Metabolites identified in stomach digesta of wild Kyphosus (nenue) fish from Kona, Hawai'i

Kyphosus, known in Hawai'i as nenue, are herbivorous reef fish that feed on marine macroalgae and depend on gut microbes to help break down the algae. Digesta, the partly digested gut contents rather than gut wall, was scooped from the stomach of fish speared offshore of Kona. It was extracted in 50% methanol and profiled by untargeted reversed-phase LC-MS/MS in positive ion mode, and compounds were named by matching fragment spectra to reference libraries.

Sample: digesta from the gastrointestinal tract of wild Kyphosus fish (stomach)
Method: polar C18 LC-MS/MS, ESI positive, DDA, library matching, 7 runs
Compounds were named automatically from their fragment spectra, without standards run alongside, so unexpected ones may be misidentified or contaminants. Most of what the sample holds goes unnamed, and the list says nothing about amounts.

Phenylalanine: identified in 6 of 7 runs; Guanine: identified in 3 of 7 runs; Tyrosine: identified in 3 of 7 runs; Adenine: identified in 2 of 7 runs; Fucoxanthin: identified in 2 of 7 runs; Taurolithocholic acid: identified in 2 of 7 runs; Tryptophan: identified in 2 of 7 runs.

Fucoxanthin is the main carotenoid of brown algae, so its detection reflects the algal diet. Taurolithocholic acid is a taurine-conjugated bile acid; bile is normally released into the early midgut, so finding it in stomach contents may point to some backflow or mixing. The remaining identifications are common amino acids and nucleobases. The study sampled only five fish, so the seven stomach runs include repeat samples from the same individuals.